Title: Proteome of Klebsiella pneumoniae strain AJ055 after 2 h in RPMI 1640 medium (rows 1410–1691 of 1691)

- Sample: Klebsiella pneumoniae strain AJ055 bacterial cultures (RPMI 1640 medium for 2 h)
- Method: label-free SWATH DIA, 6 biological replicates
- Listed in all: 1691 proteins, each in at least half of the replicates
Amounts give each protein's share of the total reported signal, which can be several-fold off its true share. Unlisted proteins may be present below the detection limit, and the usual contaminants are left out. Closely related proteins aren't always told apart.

KPK_3607 (L,D-transpeptidase): 24 ppm; treR (HTH-type transcriptional regulator TreR): 24 ppm; catA (catechol 1,2-dioxygenase): 24 ppm; KPK_3585 (Lon protease family protein): 24 ppm; nsrR (HTH-type transcriptional repressor NsrR): 24 ppm; KPK_5499 (GNAT family N-acetyltransferase): 24 ppm; fdhA (formate dehydrogenase subunit alpha): 24 ppm; KPK_4026 (cation-transporting P-type ATPase): 24 ppm; lysC (lysine-sensitive aspartokinase 3): 24 ppm; yieH (6-phosphogluconate phosphatase): 24 ppm; KPK_3110 (UPF0283 membrane protein KPK_3110): 24 ppm; KPK_0376 (phosphoribulokinase): 23 ppm; KPK_0008 (DUF3748 domain-containing protein): 23 ppm; mltG (cell division protein YceG): 23 ppm; hisH (imidazole glycerol phosphate synthase subunit HisH): 23 ppm; hypE (hydrogenase expression/formation protein HypE): 23 ppm; uraH (hydroxyisourate hydrolase): 23 ppm; bcsZ (cellulase): 23 ppm; KPK_4025 (efflux RND transporter periplasmic adaptor subunit): 23 ppm; cusR (copper response regulator transcription factor PcoR): 23 ppm; lapA (LapA family protein): 23 ppm; pduP (CoA-acylating propionaldehyde dehydrogenase PduP): 23 ppm; rlmG (Ribosomal RNA large subunit methyltransferase G): 23 ppm; mipA (MipA/OmpV family protein): 23 ppm; KPK_0674 (ADP-ribose diphosphatase): 23 ppm.
KPK_1606 (two-component system response regulator BtsR): 23 ppm; KPK_5083 (esterase): 23 ppm; mpaA (murein tripeptide amidase MpaA): 23 ppm; lpxC (UDP-3-O-acyl-N-acetylglucosamine deacetylase): 23 ppm; wecB (UDP-N-acetylglucosamine 2-epimerase (non-hydrolyzing)): 23 ppm; KPK_1876 (dihydrodipicolinate synthase family protein): 23 ppm; zntA (Zn(II)/Cd(II)/Pb(II) translocating P-type ATPase ZntA): 22 ppm; KPK_2523 (Uncharacterized protein): 22 ppm; rmuC (DNA recombination protein RmuC): 22 ppm; gutQ (arabinose-5-phosphate isomerase GutQ): 22 ppm; garL (2-dehydro-3-deoxyglucarate aldolase): 22 ppm; KPK_2121 (polyisoprenoid-binding protein): 22 ppm; chbF (6-phospho-beta-glucosidase): 22 ppm; KPK_3342 (Stress-induced acidophilic repeat motif-containing protein): 21 ppm; thyA (thymidylate synthase): 21 ppm; KPK_0032 (DUF1198 domain-containing protein): 21 ppm; mdcE (biotin-independent malonate decarboxylase subunit gamma): 21 ppm; KPK_4996 (5-deoxy-glucuronate isomerase): 21 ppm; hmp (NO-inducible flavohemoprotein): 21 ppm; metAS (Homoserine O-succinyltransferase): 21 ppm; KPK_0138 (murein hydrolase activator EnvC): 21 ppm; tgt (Queuine tRNA-ribosyltransferase): 21 ppm; KPK_0791 (4-carboxymuconolactone decarboxylase): 21 ppm; potA (spermidine/putrescine ABC transporter ATP-binding protein PotA): 21 ppm; KPK_2323 (CatA-like O-acetyltransferase): 21 ppm.
KPK_2239 (amidohydrolase): 21 ppm; coaE (dephospho-CoA kinase): 21 ppm; KPK_1868 (DUF2594 family protein): 21 ppm; mltB (murein transglycosylase B): 21 ppm; cdh (CDP-diacylglycerol pyrophosphatase): 21 ppm; KPK_3035 (oxidoreductase): 20 ppm; KPK_5555 (Putative esterase): 20 ppm; nhaR (transcriptional activator NhaR): 20 ppm; cycA (D-serine/D-alanine/glycine transporter): 20 ppm; chbB (PTS sugar transporter subunit IIB): 20 ppm; KPK_2058 (sugar ABC transporter substrate-binding protein): 20 ppm; dlgD (2,3-diketo-L-gulonate reductase): 20 ppm; ftsN (cell division protein FtsN): 20 ppm; recR (Recombination protein RecR): 20 ppm; fabR (HTH-type transcriptional repressor FabR): 20 ppm; hpaR (homoprotocatechuate degradation operon regulator HpaR): 20 ppm; parE (DNA topoisomerase IV subunit B): 20 ppm; sapF (peptide ABC transporter ATP-binding protein SapF): 20 ppm; lapB (lipopolysaccharide assembly protein LapB): 20 ppm; mrcA (peptidoglycan glycosyltransferase/peptidoglycan DD-transpeptidase MrcA): 19 ppm; cyaY (Iron-sulfur cluster assembly protein CyaY): 19 ppm; aaeR (HTH-type transcriptional activator AaeR): 19 ppm; pcaD (3-oxoadipate enol-lactonase): 19 ppm; KPK_1095 (nicotinamide-nucleotide amidase): 19 ppm; cysN (sulfate adenylyltransferase subunit CysN): 19 ppm.
lgt (Phosphatidylglycerol--prolipoprotein diacylglyceryl transferase): 19 ppm; emrA (multidrug efflux MFS transporter periplasmic adaptor subunit EmrA): 19 ppm; KPK_1920 (MurR/RpiR family transcriptional regulator): 19 ppm; KPK_0092 (DUF1454 family protein): 19 ppm; srkA (serine/threonine protein kinase): 19 ppm; feoB (Fe(2+) transporter permease subunit FeoB): 19 ppm; cobT (nicotinate-nucleotide--dimethylbenzimidazole phosphoribosyltransferase): 19 ppm; macA (macrolide transporter subunit MacA): 19 ppm; yojN (phosphotransferase RcsD): 19 ppm; KPK_0672 (UPF0441 protein KPK_0672): 18 ppm; ybbN (co-chaperone YbbN): 18 ppm; KPK_4995 (MurR/RpiR family transcriptional regulator): 18 ppm; yfcD (NUDIX hydrolase YfcD): 18 ppm; pduA (propanediol utilization microcompartment protein PduA): 18 ppm; KPK_1747 (alpha/beta hydrolase): 18 ppm; rlmD (23S rRNA (uracil(1939)-C(5))-methyltransferase RlmD): 18 ppm; hisC (Histidinol-phosphate aminotransferase): 18 ppm; bcsG (cellulose biosynthesis protein BcsG): 18 ppm; osmB (osmotically-inducible lipoprotein OsmB): 18 ppm; secF (protein translocase subunit SecF): 18 ppm; KPK_4520 (D-glycero-beta-D-manno-heptose 1,7-bisphosphate 7-phosphatase): 18 ppm; kdgK (sugar kinase): 18 ppm; KPK_1897 (VOC family protein): 18 ppm; togB (carbohydrate ABC transporter substrate-binding protein): 18 ppm; lamB (maltoporin): 18 ppm.
tolA (cell envelope integrity protein TolA): 18 ppm; KPK_0127 (deacetylase): 18 ppm; entB (isochorismatase): 17 ppm; KPK_3111 (YcjX family protein): 17 ppm; KPK_4766 (Inosine/xanthosine triphosphatase): 17 ppm; dalR (cytochrome c biogenesis protein CcdA): 17 ppm; KPK_0214 (tetratricopeptide repeat protein): 17 ppm; rfaQ (putative lipopolysaccharide heptosyltransferase III): 17 ppm; tus (DNA replication terminus site-binding protein): 17 ppm; lptC (LPS export ABC transporter periplasmic protein LptC): 17 ppm; pduB (propanediol utilization microcompartment protein PduB): 17 ppm; rna (ribonuclease I): 17 ppm; pal (peptidoglycan-associated lipoprotein Pal): 17 ppm; KPK_0728 (UPF0301 protein KPK_0728): 17 ppm; rluF (23S rRNA pseudouridine(2604) synthase RluF): 17 ppm; KPK_5061 (YtfJ family protein): 17 ppm; KPK_4893 (ABC transporter ATP-binding protein/permease): 17 ppm; fghA (S-formylglutathione hydrolase): 17 ppm; KPK_0753 (5-formyltetrahydrofolate cyclo-ligase): 16 ppm; KPK_0458 (RNase E specificity factor CsrD): 16 ppm; KPK_0227 (biofilm formation regulator HmsP): 16 ppm; KPK_1881 (Ribose/galactose isomerase family protein): 16 ppm; KPK_2434 (ABC transporter substrate-binding protein): 16 ppm; KPK_3199 (yfeABCD regulator yfeE): 16 ppm; ptsP (phosphoenolpyruvate--protein phosphotransferase): 16 ppm.
KPK_2147 (LysR family transcriptional regulator): 16 ppm; sapD (peptide ABC transporter ATP-binding protein SapD): 16 ppm; nudC (NAD-capped RNA hydrolase NudC): 16 ppm; KPK_4857 (2-hydroxyacyl-CoA dehydratase subunit D): 16 ppm; ribF (bifunctional riboflavin kinase/FAD synthetase): 16 ppm; KPK_3311 (DUF333 domain-containing protein): 16 ppm; lolC (lipoprotein-releasing ABC transporter permease subunit LolC): 16 ppm; KPK_4002 (ABC transporter substrate-binding protein): 16 ppm; KPK_4778 (metal-dependent hydrolase): 16 ppm; fkpB (FKBP-type peptidyl-prolyl cis-trans isomerase): 16 ppm; KPK_A0140 (N-acetyltransferase): 15 ppm; KPK_3712 (DUF1479 domain-containing protein): 15 ppm; ureC (Urease subunit alpha): 15 ppm; hflD (High frequency lysogenization protein HflD homolog): 15 ppm; pcaR (IclR family transcriptional regulator): 15 ppm; KPK_2104 (patatin-like phospholipase RssA): 15 ppm; repB_1 (RepB family plasmid replication initiator protein): 15 ppm; KPK_0194 (LacI family DNA-binding transcriptional regulator): 15 ppm; sufA (Fe-S cluster assembly scaffold SufA): 15 ppm; KPK_0125 (glycosyltransferase family 1 protein): 15 ppm; ogl (oligogalacturonate lyase): 15 ppm; rsmB (Ribosomal RNA small subunit methyltransferase B): 15 ppm; dcm (DNA cytosine methyltransferase): 15 ppm; rsmI (16S rRNA (cytidine(1402)-2'-O)-methyltransferase): 15 ppm; KPK_3912 (DNA-binding transcriptional regulator): 15 ppm.
gppA (Guanosine-5'-triphosphate,3'-diphosphate pyrophosphatase): 15 ppm; KPK_2241 (malate/lactate/ureidoglycolate dehydrogenase): 15 ppm; rlmN (Dual-specificity RNA methyltransferase RlmN): 15 ppm; KPK_2399 (LysR family transcriptional regulator): 15 ppm; KPK_0989 (flavodoxin): 15 ppm; trpD (bifunctional anthranilate synthase glutamate amidotransferase component TrpG/anthranilate phosphoribosyltransferase TrpD): 15 ppm; ilvH (acetolactate synthase small subunit): 14 ppm; KPK_3990 (LysR family transcriptional regulator): 14 ppm; KPK_5023 (oxo-acid lyase): 14 ppm; mepA (Penicillin-insensitive murein endopeptidase): 14 ppm; KPK_3565 (glycogen/starch/alpha-glucan phosphorylase): 14 ppm; uppS ((2E,6E)-farnesyl-diphosphate-specific ditrans,polycis-undecaprenyl-diphosphate synthase): 14 ppm; kup (Low affinity potassium transport system protein Kup): 14 ppm; KPK_4355 (UPF0178 protein KPK_4355): 14 ppm; queA (S-adenosylmethionine:tRNA ribosyltransferase-isomerase): 14 ppm; pduS (NADH dehydrogenase): 14 ppm; mdcC (malonate decarboxylase acyl carrier protein): 14 ppm; ilvN (acetolactate synthase 1 small subunit): 14 ppm; KPK_2783 (four-carbon acid sugar kinase family protein): 14 ppm; fiu (catecholate siderophore receptor Fiu): 14 ppm; KPK_3377 (DUF262 domain-containing protein): 13 ppm; xylF (D-xylose ABC transporter substrate-binding protein): 13 ppm; purR (HTH-type transcriptional repressor PurR): 13 ppm; KPK_4901 (cupin domain-containing protein): 13 ppm; KPK_2875 (dimethyl sulfoxide reductase subunit A): 13 ppm.
narX (nitrate/nitrite two-component system sensor histidine kinase NarX): 13 ppm; dxr (1-deoxy-D-xylulose-5-phosphate reductoisomerase): 13 ppm; KPK_1155 (ABC transporter substrate-binding protein): 13 ppm; rihC (Non-specific ribonucleoside hydrolase RihC): 13 ppm; finO (fertility inhibition protein FinO): 13 ppm; rseP (sigma E protease regulator RseP): 13 ppm; pstB (phosphate ABC transporter ATP-binding protein PstB): 13 ppm; znuC (zinc ABC transporter ATP-binding protein ZnuC): 13 ppm; KPK_0130 (sugar glycosyltransferase): 13 ppm; KPK_0612 (PadR family transcriptional regulator): 13 ppm; cobQ (Cobyric acid synthase): 12 ppm; KPK_2250 (GMC family oxidoreductase): 12 ppm; malT (HTH-type transcriptional regulator MalT): 12 ppm; KPK_2755 (PhzF family phenazine biosynthesis protein): 12 ppm; udk (Uridine kinase): 12 ppm; KPK_0164 (DUF4862 family protein): 12 ppm; uvrC (UvrABC system protein C): 12 ppm; KPK_0633 (YfdX family protein): 12 ppm; ubiH (2-octaprenyl-6-methoxyphenyl hydroxylase): 12 ppm; speC (ornithine decarboxylase): 12 ppm; KPK_5363 (thioesterase family protein): 12 ppm; KPK_0379 (ABC transporter ATP-binding protein): 12 ppm; argF (ornithine carbamoyltransferase): 12 ppm; ydiU (Protein nucleotidyltransferase YdiU): 12 ppm; KPK_0520 (lipid asymmetry maintenance protein MlaB): 12 ppm.
KPK_2772 (DUF4177 domain-containing protein): 12 ppm; KPK_0865 (glycoside hydrolase family 1 protein): 12 ppm; tolQ (Tol-Pal system protein TolQ): 12 ppm; KPK_2447 (LysR family transcriptional regulator): 12 ppm; zntB (Zinc transport protein ZntB): 11 ppm; KPK_2249 (gluconate 2-dehydrogenase subunit 3 family protein): 11 ppm; csdE (cysteine desulfurase sulfur acceptor subunit CsdE): 11 ppm; wecG (UDP-N-acetyl-D-mannosaminuronic acid transferase): 11 ppm; KPK_2173 (LysR family transcriptional regulator): 11 ppm; KPK_4212 (iron ABC transporter ATP-binding protein FetA): 11 ppm; thiM (Hydroxyethylthiazole kinase): 11 ppm; arsA (arsenical pump-driving ATPase): 11 ppm; KPK_2192 (TetR family transcriptional regulator): 11 ppm; KPK_1390 (putative DNA-binding transcriptional regulator): 11 ppm; KPK_2522 (DUF421 domain-containing protein): 11 ppm; KPK_2225 (basic amino acid ABC transporter substrate-binding protein): 10 ppm; argR (Arginine repressor): 10 ppm; quiA_1 (membrane-bound PQQ-dependent dehydrogenase, glucose/quinate/shikimate family): 10 ppm; rbn (Ribonuclease BN): 10 ppm; KPK_2748 (DeoR/GlpR transcriptional regulator): 10 ppm; mdtA (MdtA/MuxA family multidrug efflux RND transporter periplasmic adaptor subunit): 10 ppm; rbsK (ribokinase): 10 ppm; pduW (Propionate kinase): 10 ppm; clsA (Cardiolipin synthase A): 10 ppm; amiB (N-acetylmuramoyl-L-alanine amidase AmiB): 9.9 ppm.
helD (DNA helicase IV): 9.6 ppm; KPK_0347 (intracellular growth attenuator family protein): 9.6 ppm; KPK_4024 (efflux RND transporter permease subunit): 9.6 ppm; KPK_3491 (SecY/SecA suppressor protein): 9.6 ppm; KPK_2313 (membrane protein): 9.5 ppm; bssR (biofilm formation regulator BssR): 9.5 ppm; rlmI (Ribosomal RNA large subunit methyltransferase I): 9.4 ppm; afeA (metal ABC transporter substrate-binding protein): 9.3 ppm; KPK_0555 (LLM class flavin-dependent oxidoreductase): 9.3 ppm; KPK_3448 (glycine zipper 2TM domain-containing protein): 9.2 ppm; ddlB (D-alanine--D-alanine ligase): 9.2 ppm; pduO (two-domain cob(I)yrinic acid a,c-diamide adenosyltransferase PduO): 9 ppm; KPK_B0040 (Uncharacterized protein): 9 ppm; KPK_5205 (glutathione S-transferase): 8.9 ppm; mglA (galactose/methyl galactoside ABC transporter ATP-binding protein MglA): 8.7 ppm; argC (N-acetyl-gamma-glutamyl-phosphate reductase): 8.5 ppm; cydC (cysteine/glutathione ABC transporter ATP-binding protein/permease CydC): 8.4 ppm; recJ (single-stranded-DNA-specific exonuclease RecJ): 8.4 ppm; sohB (protease SohB): 8.4 ppm; galS (HTH-type transcriptional regulator GalS): 8.3 ppm; livK (high-affinity branched-chain amino acid ABC transporter substrate-binding protein LivK): 8.1 ppm; KPK_4818 (GNAT family N-acetyltransferase): 7.9 ppm; treF (alpha,alpha-trehalase TreF): 7.9 ppm; sbcD (exonuclease subunit SbcD): 7.8 ppm; KPK_1602 (ABC transporter ATP-binding protein): 7.8 ppm.
KPK_0193 (AP endonuclease, family 2): 7.6 ppm; uvrD (DNA helicase II): 7.5 ppm; KPK_0720 (radical SAM family heme chaperone HemW): 7.3 ppm; phoQ (two-component system sensor histidine kinase PhoQ): 7.2 ppm; KPK_3443 (LysM peptidoglycan-binding domain-containing protein): 7 ppm; dbpA (ATP-dependent RNA helicase DbpA): 6.9 ppm; gntK (gluconokinase): 6.7 ppm; KPK_2423 (PLP-dependent aminotransferase family protein): 6.4 ppm; alkA (DNA-3-methyladenine glycosylase 2): 6.3 ppm; KPK_0310 (pirin family protein): 6.3 ppm; nlpA (lipoprotein NlpA): 6.3 ppm; pdhR (pyruvate dehydrogenase complex transcriptional repressor PdhR): 6.3 ppm; pduQ (1-propanol dehydrogenase PduQ): 6.2 ppm; pduL (phosphate propanoyltransferase): 6.2 ppm; pdxY (pyridoxal kinase PdxY): 6.1 ppm; ftsI (peptidoglycan glycosyltransferase FtsI): 6 ppm; malF (maltose ABC transporter permease MalF): 5.7 ppm; gyaR (phosphoglycerate dehydrogenase): 5.4 ppm; glpR (DeoR/GlpR family transcriptional regulator): 4.9 ppm; hrpB (ATP-dependent helicase HrpB): 4.5 ppm; nemA (alkene reductase): 4.3 ppm; tynA (primary-amine oxidase): 4 ppm; cbiA (cobyrinate a,c-diamide synthase): 4 ppm; lolE (lipoprotein-releasing ABC transporter permease subunit LolE): 3.8 ppm; lldD (L-lactate dehydrogenase): 3.5 ppm.
KPK_1716 (ArsR family transcriptional regulator): 3.5 ppm; asnA (Aspartate--ammonia ligase): 3.2 ppm; pduK (BMC domain-containing protein): 2.8 ppm; KPK_4847 (CobW/P47K family protein): 2.8 ppm; rplW (50S ribosomal protein L23): 2.8 ppm; artM (arginine ABC transporter permease ArtM): 1.6 ppm; qseC (two-component system sensor histidine kinase QseC): 1.1 ppm.